# Lysosomal cobalamin transporter ABCD4 (Abcd4) in Mus musculus

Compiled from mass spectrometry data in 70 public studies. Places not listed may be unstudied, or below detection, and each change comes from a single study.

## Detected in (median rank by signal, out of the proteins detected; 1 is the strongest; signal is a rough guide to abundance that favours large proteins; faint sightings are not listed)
- gonadal white adipocytes — no. 2600 of 7600 (1 study)
- small intestine epithelium — no. 2200 of 4900 (1 study)
- LLC cells — no. 2400 of 5500 (1 study)
- kidney tubules — no. 2600 of 6100 (2 studies, 2500 to 2600)
- N9 microglia — no. 2700 of 6300 (1 study)
- brown adipose tissue — no. 2900 of 6100 (3 studies, 2200 to 4600)
- liver-recruited macrophages — no. 2800 of 4600 (1 study)
- hepatocytes — no. 3600 of 7700 (2 studies, 3100 to 4200)
- lung fibroblasts — no. 3500 of 7100 (1 study)
- glomerulus — no. 3700 of 7200 (2 studies, 3200 to 4300)
- femur — no. 3500 of 6200 (1 study)
- pelvis — no. 3600 of 6100 (1 study)
- cortical astrocytes — no. 3700 of 6500 (1 study)
- kidney — no. 4000 of 7100 (8 studies, middle half 2900 to 4300)
- muscle stem cells — no. 3900 of 6900 (1 study)
- forearm bone — no. 3800 of 6400 (1 study)
- retina — no. 3900 of 6700 (2 studies, 3400 to 4300)
- primary myoblasts — no. 3400 of 5000 (2 studies, 2800 to 4000)
- fibroblasts — no. 4300 of 7900 (1 study)
- colon epithelial cells — no. 3900 of 6200 (2 studies, 3200 to 4700)
- left atrium — no. 3700 of 5500 (1 study)
- BV-2 cells — no. 4600 of 8100 (1 study)
- bone marrow-derived macrophages — no. 4600 of 7800 (1 study)
- ileum — no. 4100 of 6100 (1 study)
- lung — no. 4800 of 8500 (4 studies, 3500 to 5400)
- embryo — no. 3900 of 5700 (1 study)
- C2C12 cells — no. 4400 of 7200 (1 study)
- kidney glomerulus — no. 4900 of 8800 (1 study)
- liver — no. 4600 of 7600 (8 studies, middle half 3900 to 5100)
- glomeruli — no. 5300 of 9700 (1 study)
- splenic red pulp macrophages — no. 4400 of 6400 (1 study)
- adipose tissue — no. 4400 of 6500 (1 study)
- embryonic fibroblasts — no. 5200 of 8800 (1 study)
- visceral adipose tissue — no. 5200 of 8700 (1 study)
- IMG microglial cells — no. 5200 of 8300 (1 study)
- brain endothelial cells — no. 5000 of 7200 (1 study)
- subcutaneous adipose tissue — no. 5500 of 8700 (1 study)
- thoracic aorta — no. 5300 of 7900 (1 study)
- stomach — no. 5200 of 7700 (1 study)
- thymus — no. 5400 of 8000 (1 study)
- spinal cord macrophages — no. 5800 of 8400 (1 study)
- brain — no. 7300 of 11000 (1 study)

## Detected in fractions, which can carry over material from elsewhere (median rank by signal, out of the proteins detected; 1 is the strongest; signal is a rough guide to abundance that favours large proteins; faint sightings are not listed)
- small intestinal epithelial cells, membranes — no. 530 of 6400 (1 study)

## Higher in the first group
- LPS (10 ng/ml, 24 h) vs untreated — bone marrow-derived macrophages differentiated in vitro with M-CSF from C57BL/6J mice — 1.8-fold (n=4)
- 4 weeks vs 1 week of age — brain of C57BL/6J mice — 1.5-fold (n=9)
- CYLD-deficient vs wild-type, day 3 of reprogramming — mouse embryonic fibroblasts and early iPSC colonies during reprogramming with Yamanaka factors — 2.4-fold (n=3)
- hepatocyte-specific Atg7 knockout vs control — cytoplasmic fraction of livers from 3-month-old C57BL/6 mice — 2.8-fold
- siRNA knockdown vs negative control siRNA — cultured NG2-positive pericytes from mouse skin — 1.6-fold (n=3)
- cold (5 °C) vs thermoneutral (30 °C), 3 weeks — subcutaneous white adipose tissue of male C57BL/6J mice — 1.7-fold (n=5)

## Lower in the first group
- activated vs naive — primary B cells from mouse lymph nodes — quantified only in Naive (n=3)
- LPS and IL-4 (24 h) vs naive — CD19+ B cells sorted from lymph nodes of adult C57BL/6 mice — 4.2-fold (n=3)
- wild-type C. rodentium-attached cells (6 dpi) vs uninfected — EpCAM+ colonic epithelial cells sorted from distal colon of C57BL/6 mice — 1.4-fold (n=3)
- wild-type Citrobacter rodentium infection vs uninfected — intestinal epithelial cells isolated from the colon of mice — 1.4-fold (n=2)
- 32 °C vs 37 °C, both in 350 mOsm/l medium — quiescent primary lung fibroblasts from mice, grown to confluence in culture — 1.3-fold (n=2)
- IL-4 vs untreated — cultured primary mouse mast cells — 4.1-fold (n=4)
- IgE and IL-4 vs untreated — cultured primary mouse mast cells — 5.3-fold (n=4)
- IgE and IL-33 vs untreated — cultured primary mouse mast cells — 2.7-fold (n=4)
- IL-4 and IL-33 vs untreated — cultured primary mouse mast cells — 5.4-fold (n=4)
- IgE, IL-4 and IL-33 vs untreated — cultured primary mouse mast cells — 5.7-fold (n=4)
- Ndufs4 knockout vs non-targeting control — allograft tumors of mouse melanoma cells grown in C57BL/6 mice — 1.5-fold (n=4)

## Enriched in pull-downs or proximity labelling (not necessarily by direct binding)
- LysoTag lysosome IP vs mock IP — anti-HA pull-downs from homozygous VPS35 D620N knock-in mouse embryonic fibroblasts — 5.8-fold (n=6)
- PSD95 intrabody-TurboID vs control TurboID, AppNL-G-F mice, 1 month — biotinylated proteins captured from hippocampal CA1 pyramidal neurons of mice — quantified only in APP 1m PSD95 (n=4)
- TMEM192-3xHA anti-HA LysoIP vs untagged background, cells expressing human APOE3 — anti-HA lysosome immunoprecipitates from mouse Neuro-2a neuroblastoma cells — 6500-fold (n=3)
- TMEM192-3xHA anti-HA LysoIP vs untagged background, cells expressing human APOE4 — anti-HA lysosome immunoprecipitates from mouse Neuro-2a neuroblastoma cells — 58-fold (n=3)